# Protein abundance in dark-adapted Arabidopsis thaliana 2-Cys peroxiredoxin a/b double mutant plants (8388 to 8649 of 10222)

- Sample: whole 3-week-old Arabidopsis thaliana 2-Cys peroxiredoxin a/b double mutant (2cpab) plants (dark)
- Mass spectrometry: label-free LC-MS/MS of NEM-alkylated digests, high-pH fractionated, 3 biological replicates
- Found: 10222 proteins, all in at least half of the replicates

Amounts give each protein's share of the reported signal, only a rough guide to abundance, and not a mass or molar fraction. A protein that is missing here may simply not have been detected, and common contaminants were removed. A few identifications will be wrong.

| rank | symbol | protein | amount (ppm) | seen in |
| --- | --- | --- | --- | --- |
| 8388 | At5g10830 | At5g10830 | 3.8 | 3/3 |
| 8389 | At4g21620 | Glycine-rich protein | 3.8 | 3/3 |
| 8390 | UTR3 | UDP-galactose/UDP-glucose transporter 3 | 3.7 | 3/3 |
| 8391 | CB5LP | Cytochrome B5-like protein | 3.7 | 3/3 |
| 8392 | At4g32870 | At4g32870 | 3.7 | 3/3 |
| 8393 | GSTU8 | Glutathione S-transferase U8 | 3.7 | 3/3 |
| 8394 | XLG3 | Extra-large guanine nucleotide-binding protein 3 | 3.7 | 3/3 |
| 8395 | FDM1 | Factor of DNA methylation 1 | 3.7 | 3/3 |
| 8396 | XIJ | P-loop containing nucleoside triphosphate hydrolases superfamily protein | 3.7 | 3/3 |
| 8397 | MEE67 | Mitochondrial import inner membrane translocase subunit Tim17/Tim22/Tim23 family protein | 3.7 | 3/3 |
| 8398 | KU70 | ATP-dependent DNA helicase 2 subunit KU70 | 3.7 | 3/3 |
| 8399 | DGK4 | Diacylglycerol kinase 4 | 3.7 | 2/3 |
| 8400 | RABH1E | Ras-related protein RABH1e | 3.7 | 3/3 |
| 8401 | PP2A4 | Serine/threonine-protein phosphatase PP2A-4 catalytic subunit | 3.7 | 3/3 |
| 8402 | At4g24700 | Uncharacterized protein At4g24700 | 3.7 | 3/3 |
| 8403 | MPK7 | Mitogen-activated protein kinase 7 | 3.7 | 3/3 |
| 8404 | At1g18250 | Thaumatin-like protein | 3.7 | 2/3 |
| 8405 | PDV1 | Plastid division protein PDV1 | 3.7 | 3/3 |
| 8406 | RF298 | Putative E3 ubiquitin-protein ligase RF298 | 3.7 | 3/3 |
| 8407 | At5g01710 | Methyltransferase | 3.7 | 3/3 |
| 8408 | At4g18257 | Uncharacterized protein At4g18257 | 3.7 | 3/3 |
| 8409 | TSO2 | Ribonucleoside-diphosphate reductase small chain C | 3.7 | 3/3 |
| 8410 | ATG2 | Autophagy-related protein 2 | 3.7 | 3/3 |
| 8411 | AAE1 | Butanoate--CoA ligase AAE1 | 3.7 | 3/3 |
| 8412 | POLD4 | At1g09815 | 3.7 | 2/3 |
| 8413 | MVA3.30 | ADP-ribosyl cyclase/cyclic ADP-ribose hydrolase | 3.7 | 3/3 |
| 8414 | MED31 | Mediator of RNA polymerase II transcription subunit 31 | 3.7 | 3/3 |
| 8415 | DTX33 | Protein DETOXIFICATION 33 | 3.7 | 3/3 |
| 8416 | At2g24395 | At2g24395 | 3.7 | 3/3 |
| 8417 | PCH1 | Protein PHOTOPERIODIC CONTROL OF HYPOCOTYL 1 | 3.7 | 3/3 |
| 8418 | SAP6 | Zinc finger A20 and AN1 domain-containing stress-associated protein 6 | 3.7 | 3/3 |
| 8419 | At1g68070 | RING-type E3 ubiquitin transferase | 3.7 | 3/3 |
| 8420 | CPK14 | Calcium-dependent protein kinase 14 | 3.7 | 3/3 |
| 8421 | MNA5.1 | LMBR1-like membrane protein | 3.7 | 2/3 |
| 8422 | At5g10620 | Putative RNA methyltransferase At5g10620 | 3.7 | 3/3 |
| 8423 | At4g11270 | Transducin/WD40 repeat-like superfamily protein | 3.7 | 3/3 |
| 8424 | HVA22K | HVA22-like protein k | 3.7 | 3/3 |
| 8425 | KCS14 | Probable 3-ketoacyl-CoA synthase 14 | 3.7 | 3/3 |
| 8426 | At3g02510 | Regulator of chromosome condensation (RCC1) family protein | 3.7 | 3/3 |
| 8427 | RGTB1 | Geranylgeranyl transferase type-2 subunit beta 1 | 3.7 | 3/3 |
| 8428 | GDAP1 | GRIP-related ARF-binding domain-containing protein 1 | 3.7 | 3/3 |
| 8429 | RH32 | DEAD-box ATP-dependent RNA helicase 32 | 3.7 | 3/3 |
| 8430 | At3g47010 | beta-glucosidase | 3.7 | 3/3 |
| 8431 | At5g25240 | Stress induced protein | 3.7 | 3/3 |
| 8432 | MWD22.8 | Pseudouridine synthase | 3.7 | 3/3 |
| 8433 | LON4 | Lon protease homolog, mitochondrial | 3.7 | 3/3 |
| 8434 | TPR15 | Heat shock protein DnaJ with tetratricopeptide repeat-containing protein | 3.7 | 3/3 |
| 8435 | RBP47C' | Polyadenylate-binding protein RBP47C' | 3.7 | 3/3 |
| 8436 | PUB43 | U-box domain-containing protein 43 | 3.7 | 3/3 |
| 8437 | MBK23.6 | ADP-ribosyl cyclase/cyclic ADP-ribose hydrolase | 3.7 | 3/3 |
| 8438 | ADF4 | Actin-depolymerizing factor 4 | 3.7 | 3/3 |
| 8439 | MBR2 | E3 ubiquitin-protein ligase MBR2 | 3.7 | 2/3 |
| 8440 | SK1 | shikimate kinase | 3.7 | 2/3 |
| 8441 | LSD1 | LSD1 zinc finger family protein | 3.6 | 3/3 |
| 8442 | gene1000 | Gene1000 protein | 3.6 | 3/3 |
| 8443 | FLS2 | LRR receptor-like serine/threonine-protein kinase FLS2 | 3.6 | 3/3 |
| 8444 | PEX3-1 | Peroxin 3-1 | 3.6 | 3/3 |
| 8445 | XRN2 | 5'-3' exoribonuclease | 3.6 | 3/3 |
| 8446 | PEX7 | Peroxisome biogenesis protein 7 | 3.6 | 3/3 |
| 8447 | MAIL1 | Protein MAIN-LIKE 1 | 3.6 | 2/3 |
| 8448 | ITN1 | Ankyrin repeat family protein | 3.6 | 3/3 |
| 8449 | At2g02170 | Remorin family protein | 3.6 | 3/3 |
| 8450 | At1g03740 | F21B7.34 | 3.6 | 3/3 |
| 8451 | RING1A | RING 1A | 3.6 | 3/3 |
| 8452 | LSG1-1 | GTPase LSG1-1 | 3.6 | 3/3 |
| 8453 | At1g15200 | Protein-protein interaction regulator family protein | 3.6 | 3/3 |
| 8454 | COPT6 | Copper transporter 6 | 3.6 | 3/3 |
| 8455 | At1g67750 | Probable pectate lyase 5 | 3.6 | 3/3 |
| 8456 | At3g61700 | Helicase with zinc finger protein | 3.6 | 3/3 |
| 8457 | At3g32940 | RNA-binding KH domain-containing protein | 3.6 | 3/3 |
| 8458 | AHL10 | AT-hook motif nuclear-localized protein 10 | 3.6 | 3/3 |
| 8459 | CSK | Chloroplast sensor kinase, chloroplastic | 3.6 | 3/3 |
| 8460 | CBSPPR1 | Pentatricopeptide repeat-containing protein At5g10690 | 3.6 | 3/3 |
| 8461 | BLH3 | BEL1-like homeodomain protein 3 | 3.6 | 3/3 |
| 8462 | RALFL22 | Protein RALF-like 22 | 3.6 | 3/3 |
| 8463 | At1g27150 | Tetratricopeptide repeat protein 38 | 3.6 | 3/3 |
| 8464 | AT2G31740 | S-adenosyl-L-methionine-dependent methyltransferases superfamily protein | 3.6 | 3/3 |
| 8465 | PHOX1 | Protein PHOX1 | 3.6 | 3/3 |
| 8466 | ASB2 | Anthranilate synthase beta subunit 2, chloroplastic | 3.6 | 3/3 |
| 8467 | PDI13 | Protein disulfide-isomerase 5-like protein (DUF1692) | 3.6 | 3/3 |
| 8468 | ABCB27 | ABC transporter B family member 27 | 3.6 | 3/3 |
| 8469 | AAE13 | Malonate--CoA ligase | 3.6 | 3/3 |
| 8470 | F28D10_40 | Protein kinase superfamily protein | 3.6 | 3/3 |
| 8471 | LRK10L-1.1 | LEAF RUST 10 DISEASE-RESISTANCE LOCUS RECEPTOR-LIKE PROTEIN KINASE-like 1.1 | 3.6 | 3/3 |
| 8472 | EMB2656 | ARM repeat superfamily protein | 3.6 | 3/3 |
| 8473 | F18L15.140 | Leucine-rich repeat protein kinase family protein | 3.6 | 3/3 |
| 8474 | LPE1 | Protein LOW PHOTOSYNTHETIC EFFICIENCY 1, chloroplastic | 3.6 | 3/3 |
| 8475 | At1g71790 | F-actin-capping protein subunit beta | 3.6 | 3/3 |
| 8476 | SCPL20 | Serine carboxypeptidase-like 20 | 3.6 | 3/3 |
| 8477 | At1g49975 | At1g49975 | 3.6 | 3/3 |
| 8478 | GSTU10 | Glutathione S-transferase U10 | 3.6 | 3/3 |
| 8479 | TOC120 | Translocase of chloroplast 120, chloroplastic | 3.6 | 3/3 |
| 8480 | CYP71B3 | Cytochrome P450 71B3 | 3.6 | 3/3 |
| 8481 | TGD1 | Protein TRIGALACTOSYLDIACYLGLYCEROL 1, chloroplastic | 3.6 | 3/3 |
| 8482 | HDA15 | Histone deacetylase 15 | 3.6 | 3/3 |
| 8483 | At1g34270 | Exostosin family protein | 3.6 | 3/3 |
| 8484 | At3g30220 | Uncharacterized protein | 3.6 | 3/3 |
| 8485 | RH18 | DEAD-box ATP-dependent RNA helicase 18 | 3.6 | 3/3 |
| 8486 | At1g16260 | Wall-associated receptor kinase-like | 3.6 | 3/3 |
| 8487 | At3g03790 | Ankyrin repeat family protein / regulator of chromosome condensation (RCC1) family protein | 3.6 | 3/3 |
| 8488 | PCMP-E95 | Pentatricopeptide repeat-containing protein At3g22150, chloroplastic | 3.6 | 3/3 |
| 8489 | KMS1 | Vacuole membrane protein KMS1 | 3.6 | 3/3 |
| 8490 | XPO1B | Protein EXPORTIN 1B | 3.6 | 3/3 |
| 8491 | TCP3 | Transcription factor TCP3 | 3.6 | 2/3 |
| 8492 | At4g04180 | P-loop containing nucleoside triphosphate hydrolases superfamily protein | 3.6 | 3/3 |
| 8493 | At4g10080 | Transmembrane protein | 3.6 | 3/3 |
| 8494 | CCP1 | AT2G34560 protein | 3.6 | 3/3 |
| 8495 | ABC4 | 2-carboxy-1,4-naphthoquinone phytyltransferase, chloroplastic | 3.6 | 3/3 |
| 8496 | At5g12440 | CCCH-type zinc fingerfamily protein with RNA-binding domain-containing protein | 3.5 | 3/3 |
| 8497 | PP2C42 | Probable protein phosphatase 2C 42 | 3.5 | 3/3 |
| 8498 | AT4G04940 | Putative WD-repeat membrane protein | 3.5 | 3/3 |
| 8499 | HES | Ribosomal L18p/L5e family protein | 3.5 | 3/3 |
| 8500 | ATRADA | DNA repair protein RadA-like protein | 3.5 | 3/3 |
| 8501 | TPR16 | Heat shock protein DnaJ with tetratricopeptide repeat-containing protein | 3.5 | 3/3 |
| 8502 | PHL3 | Protein PHR1-LIKE 3 | 3.5 | 3/3 |
| 8503 | EREX | PX domain-containing protein EREX | 3.5 | 3/3 |
| 8504 | SUVR5 | Histone-lysine N-methyltransferase SUVR5 | 3.5 | 3/3 |
| 8505 | RAN3 | GTP-binding nuclear protein Ran-3 | 3.5 | 3/3 |
| 8506 | TBL10 | Protein trichome birefringence-like 10 | 3.5 | 3/3 |
| 8507 | EB1C | Microtubule-associated protein RP/EB family member 1C | 3.5 | 3/3 |
| 8508 | ATJ11 | Chaperone protein dnaJ 11, chloroplastic | 3.5 | 3/3 |
| 8509 | PFK3 | ATP-dependent 6-phosphofructokinase 3 | 3.5 | 3/3 |
| 8510 | TATB | Sec-independent protein translocase protein TATB, chloroplastic | 3.5 | 3/3 |
| 8511 | At5g25475 | AP2/B3-like transcriptional factor family protein | 3.5 | 3/3 |
| 8512 | At5g12960 | Proline-tRNA ligase (DUF1680) | 3.5 | 3/3 |
| 8513 | SAP13 | Zinc finger AN1 and C2H2 domain-containing stress-associated protein 13 | 3.5 | 3/3 |
| 8514 | ATBBE24 | FAD-binding Berberine family protein | 3.5 | 3/3 |
| 8515 | PUB14 | U-box domain-containing protein 14 | 3.5 | 3/3 |
| 8516 | At5g39980 | Pentatricopeptide repeat-containing protein At5g39980, chloroplastic | 3.5 | 3/3 |
| 8517 | STL1 | Probable glycosyltransferase STELLO1 | 3.5 | 3/3 |
| 8518 | HUB1 | E3 ubiquitin-protein ligase BRE1-like 1 | 3.5 | 3/3 |
| 8519 | CDKB2-2 | Cyclin-dependent kinase B2-2 | 3.5 | 3/3 |
| 8520 | CLPB1 | Chaperone protein ClpB1 | 3.5 | 3/3 |
| 8521 | NOXY2 | Protein NONRESPONDING TO OXYLIPINS 2, mitochondrial | 3.5 | 3/3 |
| 8522 | BLH6 | BEL1-like homeodomain protein 6 | 3.5 | 3/3 |
| 8523 | GATA28 | GATA transcription factor 28 | 3.5 | 2/3 |
| 8524 | ASB1 | Anthranilate synthase beta subunit 1 | 3.5 | 3/3 |
| 8525 | VPS41 | Vacuolar protein sorting-associated protein 41 homolog | 3.5 | 3/3 |
| 8526 | At3g12010 | C18orf8 | 3.5 | 3/3 |
| 8527 | At1g71170 | Probable 3-hydroxyisobutyrate dehydrogenase-like 2, mitochondrial | 3.5 | 3/3 |
| 8528 | TIL1 | DNA polymerase epsilon catalytic subunit | 3.5 | 3/3 |
| 8529 | GAPCP2 | Glyceraldehyde-3-phosphate dehydrogenase GAPCP2, chloroplastic | 3.5 | 3/3 |
| 8530 | RBL2 | RHOMBOID-like protein 2 | 3.5 | 3/3 |
| 8531 | ATG7 | Ubiquitin-like modifier-activating enzyme atg7 | 3.5 | 3/3 |
| 8532 | At2g01410 | NHL domain-containing protein | 3.5 | 3/3 |
| 8533 | BHLH81 | Transcription factor bHLH81 | 3.5 | 2/3 |
| 8534 | AT1G76770 | HSP20-like chaperones superfamily protein | 3.5 | 3/3 |
| 8535 | PHL7 | Myb family transcription factor PHL7 | 3.5 | 3/3 |
| 8536 | CPK13 | Calcium-dependent protein kinase 13 | 3.5 | 3/3 |
| 8537 | MRE11 | Double-strand break repair protein | 3.5 | 3/3 |
| 8538 | At3g58530 | F-box protein At3g58530 | 3.5 | 3/3 |
| 8539 | At2g37680 | Glucose-induced degradation-like protein | 3.5 | 3/3 |
| 8540 | AAE5 | Probable acyl-activating enzyme 5, peroxisomal | 3.5 | 3/3 |
| 8541 | ASK20 | SKP1-like protein 20 | 3.4 | 3/3 |
| 8542 | D27 | Beta-carotene isomerase D27-like protein | 3.4 | 3/3 |
| 8543 | At5g08200 | At5g08200 | 3.4 | 3/3 |
| 8544 | ENDO1 | Endonuclease 1 | 3.4 | 3/3 |
| 8545 | MCL19.21 | ALA-interacting subunit | 3.4 | 2/3 |
| 8546 | At3g08660 | Phototropic-responsive NPH3 family protein | 3.4 | 3/3 |
| 8547 | TBL18 | Protein trichome birefringence-like 18 | 3.4 | 2/3 |
| 8548 | TPS6 | Alpha,alpha-trehalose-phosphate synthase [UDP-forming] 6 | 3.4 | 3/3 |
| 8549 | HESO1 | Protein HESO1 | 3.4 | 3/3 |
| 8550 | XYN5 | Endo-1,4-beta-xylanase 5 | 3.4 | 2/3 |
| 8551 | CRY2 | Cryptochrome-2 | 3.4 | 3/3 |
| 8552 | ELP6 | Elongator complex protein 6 | 3.4 | 3/3 |
| 8553 | At5g35735 | Cytochrome b561 and DOMON domain-containing protein At5g35735 | 3.4 | 3/3 |
| 8554 | GLX2-1 | Glyoxalase 2-1 | 3.4 | 3/3 |
| 8555 | ASK21 | SKP1-like protein 21 | 3.4 | 3/3 |
| 8556 | IP5P3 | Type IV inositol polyphosphate 5-phosphatase 3 | 3.4 | 3/3 |
| 8557 | MSI3 | WD-40 repeat-containing protein MSI3 | 3.4 | 3/3 |
| 8558 | ZW10 | Centromere/kinetochore protein zw10 homolog | 3.4 | 3/3 |
| 8559 | UTR6 | CMP-sialic acid transporter 3 | 3.4 | 3/3 |
| 8560 | MHM17.12 | DEAD-box ATP-dependent RNA helicase | 3.4 | 3/3 |
| 8561 | LPPG | Lipid phosphate phosphatase gamma | 3.4 | 3/3 |
| 8562 | SWA1 | Protein SLOW WALKER 1 | 3.4 | 3/3 |
| 8563 | MAP2A | Methionine aminopeptidase 2A | 3.4 | 3/3 |
| 8564 | At1g08315 | ARM repeat superfamily protein | 3.4 | 3/3 |
| 8565 | RBL11 | Rhomboid-like protein 11, chloroplastic | 3.4 | 3/3 |
| 8566 | SRK2F | Serine/threonine-protein kinase SRK2F | 3.4 | 3/3 |
| 8567 | NPY5 | Phototropic-responsive NPH3 family protein NPY5 | 3.4 | 3/3 |
| 8568 | PRMT3 | Probable protein arginine N-methyltransferase 3 | 3.4 | 3/3 |
| 8569 | At3g20150 | Kinesin motor family protein | 3.4 | 3/3 |
| 8570 | GLB3 | Two-on-two hemoglobin-3 | 3.4 | 3/3 |
| 8571 | FTIP3 | FT-interacting protein 3 | 3.4 | 3/3 |
| 8572 | RABA3 | Ras-related protein RABA3 | 3.4 | 3/3 |
| 8573 | F28J7.7 | F28J7.7 protein | 3.4 | 3/3 |
| 8574 | SEC23C | Protein transport protein SEC23 C | 3.4 | 3/3 |
| 8575 | At1g64050 | Protein kinase domain-containing protein | 3.4 | 3/3 |
| 8576 | CLSY2 | SNF2 domain-containing protein CLASSY 2 | 3.4 | 3/3 |
| 8577 | At1g69360 | T-box transcription factor, putative (DUF863) | 3.4 | 3/3 |
| 8578 | MEE29 | RNA helicase | 3.4 | 3/3 |
| 8579 | PER19 | Peroxidase 19 | 3.4 | 3/3 |
| 8580 | RLP38 | Receptor-like protein 38 | 3.3 | 3/3 |
| 8581 | PFK4 | ATP-dependent 6-phosphofructokinase 4, chloroplastic | 3.3 | 3/3 |
| 8582 | NDX | Sequence-specific DNA binding transcription factor ATNDX | 3.3 | 3/3 |
| 8583 | At2g41970 | Probable protein kinase At2g41970 | 3.3 | 3/3 |
| 8584 | At4g01000 | At4g01000 | 3.3 | 3/3 |
| 8585 | SMU1 | Suppressor of mec-8 and unc-52 protein homolog 1 | 3.3 | 3/3 |
| 8586 | HUA2 | Tudor/PWWP/MBT domain-containing protein | 3.3 | 3/3 |
| 8587 | PCMP-E27 | Pentatricopeptide repeat-containing protein At3g29230 | 3.3 | 3/3 |
| 8588 | AT3G52250 | Duplicated homeodomain-like superfamily protein | 3.3 | 3/3 |
| 8589 | BRCC36B | Mov34/MPN/PAD-1 family protein | 3.3 | 3/3 |
| 8590 | CCaP2 | Cytosolic calcium-binding protein 2 | 3.3 | 3/3 |
| 8591 | At1g14430 | F14L17.20 protein | 3.3 | 3/3 |
| 8592 | TCX5 | Protein tesmin/TSO1-like CXC 5 | 3.3 | 2/3 |
| 8593 | At5g36290 | GDT1-like protein 3 | 3.3 | 3/3 |
| 8594 | F11F8_9 | Putative non-LTR reverse transcriptase | 3.3 | 3/3 |
| 8595 | At3g24820 | At3g24820 | 3.3 | 3/3 |
| 8596 | AOP1 | Probable 2-oxoglutarate-dependent dioxygenase AOP1 | 3.3 | 3/3 |
| 8597 | AT1G79510 | T8K14.7 protein | 3.3 | 3/3 |
| 8598 | FAO3 | Long-chain-alcohol oxidase | 3.3 | 3/3 |
| 8599 | PLC1 | Phosphoinositide phospholipase C 1 | 3.3 | 3/3 |
| 8600 | CYP86A2 | Cytochrome P450 86A2 | 3.3 | 3/3 |
| 8601 | At1g59800 | Cullin-like protein 3 | 3.3 | 2/3 |
| 8602 | At5g44680 | DNA glycosylase superfamily protein | 3.3 | 3/3 |
| 8603 | APY7 | Probable apyrase 7 | 3.3 | 3/3 |
| 8604 | STY13 | Serine/threonine-protein kinase STY13 | 3.3 | 3/3 |
| 8605 | At1g48970 | NagB/RpiA/CoA transferase-like superfamily protein | 3.3 | 3/3 |
| 8606 | At5g51650 | Protein MNN4-like | 3.3 | 3/3 |
| 8607 | CSN6B | COP9 signalosome complex subunit 6b | 3.3 | 3/3 |
| 8608 | HIRA | Protein HIRA | 3.3 | 2/3 |
| 8609 | NAC050 | NAC domain containing protein 50 | 3.3 | 2/3 |
| 8610 | U11/U12-65K | RNA-binding (RRM/RBD/RNP motifs) family protein | 3.3 | 3/3 |
| 8611 | LDL1 | Lysine-specific histone demethylase 1 homolog 1 | 3.3 | 3/3 |
| 8612 | B3GALT14 | Probable beta-1,3-galactosyltransferase 14 | 3.3 | 3/3 |
| 8613 | NDF5 | Protein NDH-DEPENDENT CYCLIC ELECTRON FLOW 5 | 3.3 | 3/3 |
| 8614 | At3g53220 | Thioredoxin-like 3-3 | 3.3 | 3/3 |
| 8615 | At4g24380 | Dihydrofolate reductase | 3.3 | 2/3 |
| 8616 | AHK1 | Histidine kinase 1 | 3.3 | 3/3 |
| 8617 | EYA | Protein phosphatase EYA | 3.3 | 3/3 |
| 8618 | NAC053 | NAC domain-containing protein 53 | 3.3 | 3/3 |
| 8619 | At1g08050 | T6D22.13 | 3.3 | 3/3 |
| 8620 | At3g15800 | glucan endo-1,3-beta-D-glucosidase | 3.2 | 3/3 |
| 8621 | CKB2 | Casein kinase II subunit beta | 3.2 | 3/3 |
| 8622 | WRKY19 | Protein kinase family protein | 3.2 | 3/3 |
| 8623 | At1g74460 | GDSL esterase/lipase At1g74460 | 3.2 | 3/3 |
| 8624 | SQE5 | Squalene epoxidase 5 | 3.2 | 3/3 |
| 8625 | At4g40042 | Signal peptidase complex subunit 1 | 3.2 | 3/3 |
| 8626 | RLP2 | Receptor like protein 2 | 3.2 | 3/3 |
| 8627 | MES9 | Methylesterase 9 | 3.2 | 3/3 |
| 8628 | At3g47200 | UPF0481 protein At3g47200 | 3.2 | 3/3 |
| 8629 | DAL1 | RING-type E3 ubiquitin transferase | 3.2 | 3/3 |
| 8630 | LTPG6 | Non-specific lipid transfer protein GPI-anchored 6 | 3.2 | 3/3 |
| 8631 | PME16 | Probable pectinesterase/pectinesterase inhibitor 16 | 3.2 | 3/3 |
| 8632 | At5g26610 | At5g26610 | 3.2 | 3/3 |
| 8633 | SCO2 | Protein disulfide-isomerase SCO2 | 3.2 | 3/3 |
| 8634 | CKL4 | Casein kinase 1-like protein 4 | 3.2 | 3/3 |
| 8635 | CLT2 | CRT (Chloroquine-resistance transporter)-like transporter 2 | 3.2 | 3/3 |
| 8636 | At1g70620 | Cyclin-like protein | 3.2 | 3/3 |
| 8637 | GTE2 | Transcription factor GTE2 | 3.2 | 3/3 |
| 8638 | PIP1-1 | Aquaporin PIP1-1 | 3.2 | 2/3 |
| 8639 | KIPK2 | Serine/threonine-protein kinase KIPK2 | 3.2 | 3/3 |
| 8640 | AT5G01230 | Putative tRNA (cytidine(32)/guanosine(34)-2'-O)-methyltransferase | 3.2 | 3/3 |
| 8641 | At5g57655 | Xylose isomerase | 3.2 | 3/3 |
| 8642 | At2g41120 | At2g41120 | 3.2 | 3/3 |
| 8643 | At5g27410 | D-aminoacid aminotransferase-like PLP-dependent enzymes superfamily protein | 3.2 | 3/3 |
| 8644 | PLA2-ALPHA | Phospholipase A2-alpha | 3.2 | 3/3 |
| 8645 | OFUT29 | O-fucosyltransferase 29 | 3.2 | 3/3 |
| 8646 | ICE1 | Basic helix-loop-helix (BHLH) DNA-binding superfamily protein | 3.2 | 3/3 |
| 8647 | EXPA4 | Expansin-A4 | 3.2 | 3/3 |
| 8648 | At3g45900 | At3g45900 | 3.2 | 3/3 |
| 8649 | NLE1 | Notchless protein homolog | 3.2 | 3/3 |